== Metabolites identified across several tissues of Chinese bayberry (Morella rubra) ==

Morella rubra, the Chinese bayberry or yangmei, is an evergreen fruit tree grown widely in southern China. Material from several of its tissues was combined and analysed by liquid chromatography with tandem mass spectrometry to build a reference library of fragment spectra. Compounds were named by matching those spectra to public libraries.

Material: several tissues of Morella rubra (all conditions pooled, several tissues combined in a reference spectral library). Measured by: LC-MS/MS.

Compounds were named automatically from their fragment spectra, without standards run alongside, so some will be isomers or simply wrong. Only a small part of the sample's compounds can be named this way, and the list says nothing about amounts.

1-[2,4,6-Trihydroxy-3,5-bis(glucopyranosyl)phenyl]-3-phenyl-1-propanone; 5'-Methylthioadenosine; Choline; Chrysin; Ellagic acid; Epigallocatechin; Gallic acid; Glutamic acid; Hemiphloin; Loliolide; Nicotinamide riboside; Nothofagin; Pantothenic acid; Phloretin; Pinocembrin; Riboflavin; Sakuranetin; Syringetin; Tryptophan.

Many of the identified compounds are phenolics typical of woody plants. They include gallic and ellagic acid, which are building blocks of hydrolysable tannins, the flavan-3-ol epigallocatechin, flavanones such as pinocembrin and sakuranetin, and dihydrochalcones such as phloretin and its C-glycoside nothofagin. Because the tissues were pooled, no compound can be assigned to a particular organ.